## TG 18:2_38:5

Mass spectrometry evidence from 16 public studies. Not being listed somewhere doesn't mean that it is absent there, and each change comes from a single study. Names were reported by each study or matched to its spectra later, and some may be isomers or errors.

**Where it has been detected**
- blood plasma (Homo sapiens) [4 studies]
- liver (Mus musculus) [2 studies]
- blood serum (Homo sapiens) [1 study]
- umbilical cord blood plasma (Homo sapiens) [1 study]
- MCF-7 cells (Homo sapiens) [1 study]
- T-47D cells (Homo sapiens) [1 study]
- feces (Homo sapiens) [1 study]
- A549 cells (Homo sapiens) [1 study]
- liver tumor (Mus musculus) [1 study]
- blood plasma (Mus musculus) [1 study]
- white adipose tissue (Myotis lucifugus) [1 study]
- liver (Rattus norvegicus) [1 study]

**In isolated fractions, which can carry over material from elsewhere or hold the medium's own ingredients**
- SH-SY5Y cells, endolysosomes (Homo sapiens) [1 study]

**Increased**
- plasma of mice bearing A375 human melanoma xenografts | long-chain triglyceride ketogenic diet vs control diet | 2.6x (n=11)
- plasma of mice bearing A375 human melanoma xenografts | LCT-MCT ketogenic diet vs control diet | 2.4x (n=10)
- plasma of mice bearing WM3000 human melanoma xenografts | long-chain triglyceride ketogenic diet vs control diet | 4.3x (n=12)
- plasma of mice bearing WM3000 human melanoma xenografts | LCT-MCT ketogenic diet vs control diet | 5x (n=12)
- plasma of mice bearing WM3311 human melanoma xenografts | long-chain triglyceride ketogenic diet vs control diet | 2x (n=10)
- bone marrow-derived macrophages from male C57BL/6J mice | TLR2 ligand (48 h) vs no ligand, both preloaded with acetylated LDL | 1.7x (n=4)
- bone marrow-derived macrophages from male C57BL/6J mice | TLR3 ligand (48 h) vs no ligand, both preloaded with acetylated LDL | 5.9x (n=4)
- bone marrow-derived macrophages from male C57BL/6J mice | TLR4 ligand (48 h) vs no ligand, both preloaded with acetylated LDL | 11x (n=4)
- bone marrow-derived macrophages from male C57BL/6J mice | TLR7 ligand (48 h) vs no ligand, both preloaded with acetylated LDL | 9.3x (n=4)
- bone marrow-derived macrophages from male C57BL/6J mice | TLR9 ligand (48 h) vs no ligand, both preloaded with acetylated LDL | 1.8x (n=4)
- liver of adult male C57BL/6N mice | high fat diet vs control diet, both PBS injected | 4.6x (n=4)
- human MCF-7 breast cancer cells | giredestrant (1 nM, 7 days) vs DMSO | 2.8x (n=4)
- human MCF-7 breast cancer cells | palbociclib (200 nM, 7 days) vs DMSO | 1.7x (n=4)
- human MCF-7 breast cancer cells | giredestrant plus palbociclib (7 days) vs DMSO | 8.1x (n=4)
- human T-47D breast cancer cells | giredestrant (1 nM, 7 days) vs DMSO | 1.5x (n=4)
- human T-47D breast cancer cells | giredestrant plus palbociclib (7 days) vs DMSO | 1.5x (n=4)